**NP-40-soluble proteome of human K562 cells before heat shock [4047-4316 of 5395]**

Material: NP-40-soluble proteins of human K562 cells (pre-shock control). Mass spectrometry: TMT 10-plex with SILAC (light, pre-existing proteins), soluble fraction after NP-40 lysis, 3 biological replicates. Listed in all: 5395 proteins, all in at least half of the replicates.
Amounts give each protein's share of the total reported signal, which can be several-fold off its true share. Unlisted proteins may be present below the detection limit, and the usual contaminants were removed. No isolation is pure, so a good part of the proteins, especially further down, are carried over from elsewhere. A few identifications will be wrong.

| rank | gene name | accession | abundance (ppm) | seen in | usual location |
| --- | --- | --- | --- | --- | --- |
| 4047 | ATP5J | A8MUH2 | 26 | 2/3 |  |
| 4048 | ADAM9 | A0AVL1 | 26 | 3/3 |  |
| 4049 | TMEM205 | K7ELQ9 | 26 | 3/3 |  |
| 4050 | RALB | C9J6B1 | 26 | 3/3 |  |
| 4051 | POGLUT3 | Q7Z4H8 | 26 | 3/3 | endoplasmic reticulum |
| 4052 | PACS1 | Q6VY07 | 26 | 3/3 | Golgi |
| 4053 | TOR1B | O14657 | 26 | 3/3 | endoplasmic reticulum and nucleus |
| 4054 | SORBS1 | A0A0U1RQI5 | 26 | 3/3 |  |
| 4055 | USF2 | Q15853 | 26 | 3/3 | nucleus |
| 4056 | GCOM1 | H8Y6P7 | 26 | 2/3 |  |
| 4057 | ILVBL | A1L0T0 | 26 | 3/3 | endoplasmic reticulum |
| 4058 | TRMT13 | Q9NUP7 | 25 | 3/3 |  |
| 4059 | FAM118B | E9PMJ2 | 25 | 3/3 |  |
| 4060 | PEX1 | A0A0C4DG33 | 25 | 3/3 |  |
| 4061 | CARNMT1 | Q5T8U9 | 25 | 3/3 |  |
| 4062 | TXNL4A | P83876 | 25 | 2/3 | nucleus |
| 4063 | LAMTOR1 | F5GX19 | 25 | 3/3 |  |
| 4064 | LYRM7 | Q5U5X0 | 25 | 3/3 | mitochondrion |
| 4065 | MTO1 | Q9Y2Z2 | 25 | 3/3 | mitochondrion |
| 4066 | SMTN | A0A087WVP4 | 25 | 3/3 |  |
| 4067 | DERA | E9PPM8 | 25 | 3/3 |  |
| 4068 | MECR | Q9BV79 | 25 | 3/3 | mitochondrion and cytoplasm |
| 4069 | VPS8 | C9JJN9 | 25 | 3/3 |  |
| 4070 | CCDC134 | B0QY51 | 25 | 3/3 |  |
| 4071 | GNG5 | P63218 | 25 | 3/3 | cell membrane |
| 4072 | C16ORF58 | H3BR29 | 25 | 3/3 |  |
| 4073 | H1-3 | P16402 | 25 | 3/3 | nucleus and chromosome |
| 4074 | SWAP70 | E7EMB1 | 25 | 3/3 |  |
| 4075 | ARF6 | P62330 | 25 | 3/3 | cytoplasm and cytosol |
| 4076 | REEP4 | E5RGS2 | 25 | 3/3 |  |
| 4077 | SMARCAL1 | Q9NZC9 | 25 | 3/3 | nucleus |
| 4078 | NDUFB3 | C9JKQ2 | 25 | 3/3 |  |
| 4079 | ARL6IP5 | O75915 | 25 | 3/3 | endoplasmic reticulum and cell membrane |
| 4080 | GATD1 | Q8NB37 | 25 | 3/3 | secreted and early endosome |
| 4081 | RAB20 | Q9NX57 | 25 | 3/3 | Golgi and cytoplasmic vesicle |
| 4082 | E2F4 | Q16254 | 25 | 3/3 | nucleus |
| 4083 | ANKRD52 | Q8NB46 | 25 | 3/3 |  |
| 4084 | SUZ12 | J3QQW9 | 25 | 3/3 |  |
| 4085 | DCTN6 | O00399 | 25 | 3/3 | cytoplasm and cytoskeleton |
| 4086 | COG8 | Q96MW5 | 25 | 3/3 | Golgi |
| 4087 | PEX5 | B4E0T2 | 25 | 3/3 |  |
| 4088 | UBE2G1 | P62253 | 25 | 3/3 |  |
| 4089 | FBXL12 | Q9NXK8 | 25 | 3/3 |  |
| 4090 | ASCC1 | Q8N9N2 | 25 | 3/3 | nucleus |
| 4091 | GNAI2 | P04899 | 25 | 3/3 | cytoplasm and cytoskeleton |
| 4092 | TTC12 | A8MTE9 | 25 | 2/3 |  |
| 4093 | INTS8 | H0YBS1 | 25 | 3/3 |  |
| 4094 | DST | E9PEB9 | 25 | 3/3 |  |
| 4095 | TRIM21 | P19474 | 25 | 2/3 | cytoplasm and cytoplasmic vesicle |
| 4096 | MRPL49 | E9PI78 | 25 | 2/3 |  |
| 4097 | PIAS4 | Q8N2W9 | 25 | 2/3 | nucleus and pml body |
| 4098 | PBRM1 | Q86U86 | 25 | 3/3 | nucleus |
| 4099 | ALG3 | F8WE30 | 25 | 3/3 |  |
| 4100 | RPS6KB2 | Q9UBS0 | 25 | 3/3 | cytoplasm and nucleus |
| 4101 | MED6 | A0A087WYL7 | 25 | 3/3 |  |
| 4102 | SLC35E1 | H7C1I0 | 25 | 3/3 |  |
| 4103 | TSC22D4 | Q9Y3Q8 | 25 | 3/3 | nucleus and cytoplasm |
| 4104 | MYO19 | Q96H55 | 25 | 3/3 | mitochondrion and cytoplasm |
| 4105 | EPN1 | Q9Y6I3 | 24 | 2/3 | cytoplasm and cell membrane |
| 4106 | ACADS | E9PE82 | 24 | 3/3 |  |
| 4107 | HSPG2 | P98160 | 24 | 3/3 | secreted and extracellular space |
| 4108 | AIRIM | Q9NX04 | 24 | 3/3 | nucleus and cytoplasm |
| 4109 | INPP1 | B8ZZF6 | 24 | 3/3 |  |
| 4110 | CDV3 | Q9UKY7 | 24 | 3/3 | cytoplasm |
| 4111 | YEATS2 | Q9ULM3 | 24 | 2/3 | nucleus |
| 4112 | EP300 | Q09472 | 24 | 3/3 | cytoplasm and nucleus |
| 4113 | MTERF3 | Q96E29 | 24 | 3/3 | mitochondrion |
| 4114 | NR2C2 | P49116 | 24 | 3/3 | nucleus |
| 4115 | PSMG4 | F2Z3E0 | 24 | 3/3 |  |
| 4116 | DENND4A | A0A0U1RR27 | 24 | 3/3 |  |
| 4117 | WDR55 | Q9H6Y2 | 24 | 3/3 | nucleus and nucleolus |
| 4118 | MED15 | G3V1P5 | 24 | 3/3 |  |
| 4119 | CHAC2 | Q8WUX2 | 24 | 3/3 | cytoplasm and cytosol |
| 4120 | PIK3CA | P42336 | 24 | 2/3 |  |
| 4121 | SERF2 | P84101 | 24 | 3/3 |  |
| 4122 | DDX47 | Q9H0S4 | 24 | 3/3 | nucleus and nucleolus |
| 4123 | WDR41 | Q9HAD4 | 24 | 3/3 | cytoplasm |
| 4124 | PARP12 | H7C4L8 | 24 | 3/3 |  |
| 4125 | ATPAF1 | I3L448 | 24 | 3/3 |  |
| 4126 | DR1 | Q01658 | 24 | 3/3 | nucleus |
| 4127 | GNL3L | Q9NVN8 | 24 | 3/3 | nucleus and nucleolus |
| 4128 | B4GALT3 | O60512 | 24 | 2/3 | Golgi |
| 4129 | TRAM1 | G3XAN4 | 24 | 3/3 |  |
| 4130 | CLEC16A | Q2KHT3 | 24 | 3/3 | endosome membrane and lysosome |
| 4131 | TFCP2 | F8VWL0 | 24 | 3/3 |  |
| 4132 | PTPN7 | J3KR55 | 24 | 3/3 |  |
| 4133 | TPRKB | Q9Y3C4 | 24 | 3/3 | cytoplasm and cytosol |
| 4134 | ST7 | B7Z4L1 | 24 | 3/3 |  |
| 4135 | GRK6 | F8W9W2 | 24 | 3/3 |  |
| 4136 | CLK3 | H3BQG1 | 24 | 3/3 |  |
| 4137 | GPR89A | B7ZAQ6 | 24 | 3/3 | Golgi |
| 4138 | RNF7 | Q9UBF6 | 24 | 3/3 | cytoplasm and nucleus |
| 4139 | FEM1B | Q9UK73 | 24 | 3/3 | cytoplasm and nucleus |
| 4140 | SYNJ1 | A0A0D9SGJ6 | 24 | 3/3 |  |
| 4141 | KBTBD2 | Q8IY47 | 24 | 2/3 |  |
| 4142 | DPP8 | H0YK36 | 24 | 3/3 |  |
| 4143 | DNAJC12 | Q9UKB3 | 24 | 3/3 | cytoplasm |
| 4144 | DCAF16 | Q9NXF7 | 24 | 3/3 | nucleus |
| 4145 | MRPL2 | Q5T653 | 24 | 3/3 | mitochondrion |
| 4146 | TOMM5 | F8W8Z9 | 24 | 2/3 |  |
| 4147 | GPCPD1 | Q9NPB8 | 24 | 3/3 | cytoplasm and cytosol |
| 4148 | PIK3R1 | P27986 | 24 | 3/3 |  |
| 4149 | GCAT | O75600 | 24 | 3/3 | mitochondrion and nucleus |
| 4150 | ITSN2 | A0A087WVF7 | 24 | 3/3 |  |
| 4151 | CTSC | P53634 | 24 | 3/3 | lysosome |
| 4152 | SLU7 | O95391 | 24 | 3/3 | nucleus and cytoplasm |
| 4153 | NRBF2 | A0A087WUL7 | 23 | 3/3 |  |
| 4154 | FRA10AC1 | Q70Z53 | 23 | 3/3 | nucleus |
| 4155 | SPNS1 | Q9H2V7 | 23 | 3/3 | lysosome and mitochondrion |
| 4156 | NDUFAF7 | C9JEL7 | 23 | 3/3 |  |
| 4157 | MTCL2 | O94964 | 23 | 3/3 | cytoplasm and cytoskeleton |
| 4158 | CBX8 | Q9HC52 | 23 | 3/3 | nucleus |
| 4159 | SNAPIN | O95295 | 23 | 3/3 | membrane and cytoplasm |
| 4160 | LCMT2 | O60294 | 23 | 3/3 |  |
| 4161 | HMG20A | Q9NP66 | 23 | 3/3 | nucleus |
| 4162 | EMC3 | Q9P0I2 | 23 | 3/3 | endoplasmic reticulum |
| 4163 | DTNBP1 | Q96EV8 | 23 | 3/3 | cytoplasm and cytoplasmic vesicle membrane |
| 4164 | LLGL1 | A0A087WW77 | 23 | 3/3 |  |
| 4165 | GSPT2 | Q8IYD1 | 23 | 3/3 | cytoplasm |
| 4166 | DHDDS | Q86SQ9 | 23 | 3/3 | endoplasmic reticulum |
| 4167 | TRAPPC9 | Q96Q05 | 23 | 3/3 | Golgi and endoplasmic reticulum |
| 4168 | MGAT2 | Q10469 | 23 | 3/3 | Golgi |
| 4169 | PEA15 | B1AKZ5 | 23 | 3/3 |  |
| 4170 | PDZD8 | Q8NEN9 | 23 | 3/3 | endoplasmic reticulum |
| 4171 | ARHGAP5 | A0A0A0MSK6 | 23 | 3/3 |  |
| 4172 | TMED1 | Q13445 | 23 | 3/3 | cell membrane and endoplasmic reticulum |
| 4173 | PPP4R3B | Q5MIZ7 | 23 | 3/3 | cytoplasm and cytoskeleton |
| 4174 | FRRS1 | Q6ZNA5 | 23 | 3/3 | membrane |
| 4175 | ERCC5 | A0A087WUH0 | 23 | 3/3 |  |
| 4176 | GTSE1 | Q9NYZ3 | 23 | 3/3 | cytoplasm and cytoskeleton |
| 4177 | GSTM2 | P28161 | 23 | 3/3 | cytoplasm |
| 4178 | SREK1IP1 | A0A087WXZ8 | 23 | 3/3 |  |
| 4179 | SLC25A33 | Q9BSK2 | 23 | 3/3 | mitochondrion |
| 4180 | PTBP2 | Q9UKA9 | 23 | 3/3 | nucleus |
| 4181 | POLR2M | P0CAP2 | 23 | 2/3 | nucleus |
| 4182 | TAX1BP1 | B8ZZD4 | 23 | 3/3 |  |
| 4183 | ALKBH4 | Q9NXW9 | 23 | 3/3 | cytoplasm and nucleus |
| 4184 | KRAS | P01116 | 23 | 3/3 | cell membrane and endomembrane system |
| 4185 | KLHL18 | O94889 | 23 | 3/3 |  |
| 4186 | APAF1 | C9JLV4 | 23 | 3/3 |  |
| 4187 | RWDD1 | E5RGQ3 | 23 | 3/3 |  |
| 4188 | SFXN4 | Q6P4A7 | 23 | 3/3 | mitochondrion |
| 4189 | FAM210A | K7EK00 | 23 | 3/3 |  |
| 4190 | RAB4A | P20338 | 23 | 3/3 | membrane and cytoplasm |
| 4191 | TUT1 | F5H0R1 | 23 | 2/3 |  |
| 4192 | NFU1 | C9J8Q1 | 23 | 3/3 |  |
| 4193 | TGFBI | Q15582 | 23 | 3/3 | secreted and extracellular space |
| 4194 | C18orf32 | Q8TCD1 | 23 | 3/3 | endoplasmic reticulum and lipid droplet |
| 4195 | RCN1 | Q15293 | 23 | 3/3 | endoplasmic reticulum |
| 4196 | MRPL30 | Q8TCC3 | 23 | 3/3 | mitochondrion |
| 4197 | TMUB1 | C9JCW7 | 23 | 3/3 |  |
| 4198 | ATOX1 | O00244 | 23 | 3/3 |  |
| 4199 | UBXN6 | K7EP32 | 23 | 3/3 |  |
| 4200 | GPRIN1 | Q7Z2K8 | 22 | 3/3 | cell membrane and cell projection |
| 4201 | SPRYD7 | Q5W111 | 22 | 3/3 |  |
| 4202 | RBM33 | Q96EV2 | 22 | 3/3 | nucleus and cytoplasm |
| 4203 | MSL1 | J3KSZ8 | 22 | 3/3 |  |
| 4204 | DDHD2 | O94830 | 22 | 3/3 | cytoplasm and cytosol |
| 4205 | SLC33A1 | O00400 | 22 | 3/3 | endoplasmic reticulum |
| 4206 | PPAN | A0A0A6YYI3 | 22 | 3/3 |  |
| 4207 | DCTPP1 | Q9H773 | 22 | 3/3 | mitochondrion and nucleus |
| 4208 | RPE | Q96AT9 | 22 | 3/3 |  |
| 4209 | AMPD3 | Q01432 | 22 | 3/3 |  |
| 4210 | HMGN5 | P82970 | 22 | 3/3 | nucleus |
| 4211 | SENP6 | Q9GZR1 | 22 | 3/3 | nucleus |
| 4212 | ICAM2 | P13598 | 22 | 2/3 | membrane and cell projection |
| 4213 | RBM7 | J3KPD3 | 22 | 3/3 |  |
| 4214 | WDR45 | A0A0U1RQG6 | 22 | 3/3 |  |
| 4215 | RAC3 | P60763 | 22 | 2/3 | cytoplasm and endomembrane system |
| 4216 | NMNAT1 | Q9HAN9 | 22 | 3/3 | nucleus |
| 4217 | IFI35 | P80217 | 22 | 3/3 | cytoplasm and nucleus |
| 4218 | AMBRA1 | A0A075B6T1 | 22 | 3/3 |  |
| 4219 | SMIM12 | Q96EX1 | 22 | 2/3 | membrane |
| 4220 | LMAN2L | Q9H0V9 | 22 | 3/3 | endoplasmic reticulum and Golgi |
| 4221 | VKORC1L1 | Q8N0U8 | 22 | 2/3 | endoplasmic reticulum |
| 4222 | COG3 | Q96JB2 | 22 | 3/3 | Golgi |
| 4223 | NDUFB4 | O95168 | 22 | 3/3 | mitochondrion |
| 4224 | ATG2B | Q96BY7 | 22 | 3/3 | preautophagosomal structure membrane and lipid droplet |
| 4225 | APOOL | A0A087WUX8 | 22 | 3/3 |  |
| 4226 | GGA2 | Q9UJY4 | 22 | 3/3 | Golgi and endosome membrane |
| 4227 | PANK2 | Q9BZ23 | 22 | 2/3 | mitochondrion and nucleus |
| 4228 | MINOS1 | A0A087WU07 | 22 | 3/3 |  |
| 4229 | NME6 | A0A0C4DG91 | 22 | 3/3 |  |
| 4230 | EPHB4 | P54760 | 22 | 3/3 | cell membrane |
| 4231 | SPG21 | Q9NZD8 | 22 | 3/3 | cytoplasm and cytosol |
| 4232 | FADD | Q13158 | 22 | 3/3 | cytoplasm |
| 4233 | TUBA1C | F5H5D3 | 22 | 3/3 |  |
| 4234 | TADA3 | O75528 | 22 | 3/3 | nucleus |
| 4235 | MOB3A | Q96BX8 | 22 | 3/3 |  |
| 4236 | CELF2 | A0A0J9YX66 | 22 | 3/3 |  |
| 4237 | PDK1 | Q15118 | 21 | 3/3 | mitochondrion |
| 4238 | RBM19 | Q9Y4C8 | 21 | 3/3 | nucleus and nucleolus |
| 4239 | MRPS28 | Q9Y2Q9 | 21 | 3/3 | mitochondrion |
| 4240 | ADAM17 | P78536 | 21 | 3/3 | cell membrane |
| 4241 | RSF1 | Q96T23 | 21 | 3/3 | nucleus |
| 4242 | DPAGT1 | Q9H3H5 | 21 | 3/3 | endoplasmic reticulum |
| 4243 | NFIC | P08651 | 21 | 3/3 | nucleus |
| 4244 | FYCO1 | Q9BQS8 | 21 | 3/3 | cytoplasmic vesicle and autophagosome |
| 4245 | RRS1 | Q15050 | 21 | 3/3 | nucleus and nucleolus |
| 4246 | FNTB | P49356 | 21 | 3/3 |  |
| 4247 | BCAR1 | P56945 | 21 | 3/3 | cell junction and focal adhesion |
| 4248 | BSDC1 | Q9NW68 | 21 | 3/3 |  |
| 4249 | CETN3 | E5RJF8 | 21 | 3/3 |  |
| 4250 | OBI1 | Q5W0B1 | 21 | 3/3 | chromosome |
| 4251 | SLC25A46 | Q96AG3 | 21 | 3/3 | mitochondrion |
| 4252 | DTWD1 | Q8N5C7 | 21 | 3/3 | nucleus |
| 4253 | ITCH | Q96J02 | 21 | 3/3 | cell membrane and cytoplasm |
| 4254 | FOXK2 | Q01167 | 21 | 3/3 | nucleus and cytoplasm |
| 4255 | HDHD2 | K7ER15 | 21 | 2/3 |  |
| 4256 | RING1 | Q06587 | 21 | 3/3 | nucleus |
| 4257 | PIK3CG | P48736 | 21 | 3/3 | cytoplasm and cell membrane |
| 4258 | AKAP17A | Q02040 | 21 | 3/3 | nucleus |
| 4259 | MRPL18 | Q9H0U6 | 21 | 3/3 | mitochondrion |
| 4260 | INTS5 | Q6P9B9 | 21 | 3/3 | nucleus and cytoplasm |
| 4261 | ARHGEF18 | Q6ZSZ5 | 21 | 3/3 | cytoplasm and cytoskeleton |
| 4262 | ZFP91 | A0A0A6YYC7 | 21 | 3/3 |  |
| 4263 | NAGK | H7C3G9 | 21 | 3/3 |  |
| 4264 | AKR1B1 | P15121 | 21 | 3/3 | cytoplasm |
| 4265 | LATS1 | O95835 | 21 | 3/3 | cytoplasm and cytoskeleton |
| 4266 | CPQ | Q9Y646 | 21 | 3/3 | endoplasmic reticulum and Golgi |
| 4267 | STX16 | O14662 | 21 | 3/3 | Golgi and cytoplasm |
| 4268 | AFF4 | Q9UHB7 | 21 | 3/3 | nucleus and chromosome |
| 4269 | EYA3 | B1APR7 | 21 | 3/3 |  |
| 4270 | HELLS | A0A0B4J1V9 | 21 | 3/3 |  |
| 4271 | TAF5L | O75529 | 21 | 3/3 | nucleus |
| 4272 | GMIP | Q9P107 | 21 | 3/3 |  |
| 4273 | AKT1S1 | Q96B36 | 21 | 3/3 | cytoplasm and cytosol |
| 4274 | PRUNE1 | Q86TP1 | 21 | 3/3 | cytoplasm and nucleus |
| 4275 | RAB9A | P51151 | 21 | 3/3 | cell membrane and endoplasmic reticulum |
| 4276 | UNK | Q9C0B0 | 21 | 3/3 | cytoplasm |
| 4277 | DNAJB14 | Q8TBM8 | 21 | 3/3 | endoplasmic reticulum and nucleus |
| 4278 | MAP7D3 | Q8IWC1 | 21 | 3/3 | cytoplasm and cytoskeleton |
| 4279 | USP20 | Q9Y2K6 | 21 | 3/3 | cytoplasm and endoplasmic reticulum |
| 4280 | BET1 | H7C1N3 | 21 | 2/3 |  |
| 4281 | E4F1 | H3BN24 | 20 | 3/3 |  |
| 4282 | IMP4 | B9A008 | 20 | 2/3 |  |
| 4283 | POLR1D | A0A0R4J2F3 | 20 | 3/3 |  |
| 4284 | HDHD3 | Q9BSH5 | 20 | 3/3 |  |
| 4285 | RILPL1 | Q5EBL4 | 20 | 3/3 | cytoplasm and cytosol |
| 4286 | WRAP53 | E9PMG4 | 20 | 3/3 |  |
| 4287 | SNTB2 | Q13425 | 20 | 3/3 | membrane and cytoplasmic vesicle |
| 4288 | RCHY1 | Q96PM5 | 20 | 3/3 | nucleus and cytoplasm |
| 4289 | DPYSL2 | Q16555 | 20 | 3/3 | cytoplasm and cytosol |
| 4290 | ANAPC10 | Q9UM13 | 20 | 3/3 |  |
| 4291 | TRNAU1AP | Q9NX07 | 20 | 3/3 | nucleus and cytoplasm |
| 4292 | MIS12 | Q9H081 | 20 | 3/3 | chromosome and centromere |
| 4293 | NAB2 | Q15742 | 20 | 3/3 | nucleus |
| 4294 | POLG2 | Q9UHN1 | 20 | 3/3 | mitochondrion |
| 4295 | OIP5 | O43482 | 20 | 3/3 | nucleus and chromosome |
| 4296 | SLC35F6 | Q8N357 | 20 | 3/3 | mitochondrion and lysosome |
| 4297 | MRPL10 | Q7Z7H8 | 20 | 3/3 | mitochondrion |
| 4298 | ADSS1 | Q8N142 | 20 | 2/3 | cytoplasm |
| 4299 | USP22 | Q9UPT9 | 20 | 2/3 | nucleus and cytoplasm |
| 4300 | ARV1 | A0A0A0MRI7 | 20 | 3/3 |  |
| 4301 | RASA1 | E9PGC0 | 20 | 3/3 |  |
| 4302 | COA1 | Q9GZY4 | 20 | 3/3 | mitochondrion |
| 4303 | GOLGA8F | A0A0G2JPF6 | 20 | 3/3 |  |
| 4304 | HP1BP3 | Q5SSJ5 | 20 | 3/3 | nucleus and chromosome |
| 4305 | PUS10 | Q3MIT2 | 20 | 3/3 | nucleus and cytoplasm |
| 4306 | PPM1E | Q8WY54 | 20 | 3/3 | nucleus and cytoplasm |
| 4307 | TAL1 | P17542 | 20 | 3/3 | nucleus |
| 4308 | RABGAP1L | Q5R372 | 20 | 3/3 | cytoplasmic vesicle and early endosome |
| 4309 | COMMD4 | H3BM91 | 20 | 2/3 |  |
| 4310 | CASTOR2 | A6NHX0 | 20 | 3/3 | cytoplasm and cytosol |
| 4311 | TRIM65 | Q6PJ69 | 20 | 2/3 | cytoplasm |
| 4312 | WDR59 | Q6PJI9 | 20 | 3/3 | lysosome |
| 4313 | FASTKD5 | Q7L8L6 | 20 | 3/3 | mitochondrion |
| 4314 | DGKZ | E9PNL8 | 20 | 3/3 |  |
| 4315 | MICB | Q29980 | 20 | 3/3 | cell membrane |
| 4316 | LAMP1 | P11279 | 20 | 3/3 | lysosome and endosome membrane |